## NEFH – Neurofilament heavy chain, Macaca fascicularis [A0A2K5VIU1]

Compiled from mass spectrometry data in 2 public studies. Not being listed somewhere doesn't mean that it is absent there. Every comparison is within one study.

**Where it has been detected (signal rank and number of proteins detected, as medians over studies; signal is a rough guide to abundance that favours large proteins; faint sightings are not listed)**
spinal cord  no. 18 of 5200 (1 study)
cerebral cortex  no. 190 of 5300 (1 study)

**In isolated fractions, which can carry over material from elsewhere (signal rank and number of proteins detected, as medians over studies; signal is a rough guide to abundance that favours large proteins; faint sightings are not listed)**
cerebral cortex, synaptosomes  no. 330 of 7900 (1 study)